# Bacteroides thetaiotaomicron BT_2693 glutamate formimidoyltransferase (EC 2.1.2.5)

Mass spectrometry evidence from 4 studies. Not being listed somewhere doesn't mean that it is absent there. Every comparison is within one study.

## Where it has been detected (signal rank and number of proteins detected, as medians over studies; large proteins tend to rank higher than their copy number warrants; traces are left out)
cultured cells [#650 of 1800 (2 studies, 340 to 960)]

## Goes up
Bacteroides thetaiotaomicron VPI-5482 cultures in minimal medium | egg-white protein vs glucose as sole carbon source | quantified only in Egg white (n=3)
Bacteroides thetaiotaomicron VPI-5482 cultures in minimal medium | mucin vs glucose as sole carbon source | quantified only in Mucin (n=3)
Bacteroides thetaiotaomicron VPI-5482 cultures in minimal medium | soy protein vs glucose as sole carbon source | quantified only in Soy protein (n=3)
Bacteroides thetaiotaomicron VPI-5482 cultures in minimal medium | egg-white protein vs yeast protein as sole carbon source | 4.1× (n=4)
Bacteroides thetaiotaomicron grown anaerobically in mGAM medium | co-culture with Agathobacter rectalis vs mono-culture | 1.8× (n=4)

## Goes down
whole cells of Bacteroides thetaiotaomicron VPI-5482 | BT1221 (G6PDH) deletion vs wild type | 2.3× (n=6)
whole cells of Bacteroides thetaiotaomicron VPI-5482 | ppGpp0 in rokA deletion vs rokA deletion alone | 1.7× (n=5)